**RPL31 Large ribosomal subunit protein eL31 in Equus caballus**

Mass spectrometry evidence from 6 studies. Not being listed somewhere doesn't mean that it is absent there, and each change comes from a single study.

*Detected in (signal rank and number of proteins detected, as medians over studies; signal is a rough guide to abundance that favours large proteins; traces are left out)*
- articular cartilage; #160 of 3000 (1 study)
- deep digital flexor tendon; #520 of 3900 (1 study)
- superficial digital flexor tendon; #700 of 4600 (1 study)
- endometrium; #500 of 2000 (1 study)
- right ventricle; #850 of 4600 (1 study)
- common digital extensor tendon; #820 of 3800 (1 study)
- left atrium; #1100 of 3800 (2 studies, 910 to 1200)
- left ventricle; #1100 of 3600 (2 studies, 780 to 1500)
- right atrium; #1200 of 3900 (2 studies, 950 to 1400)
- myofibroblasts; #1700 of 3200 (1 study)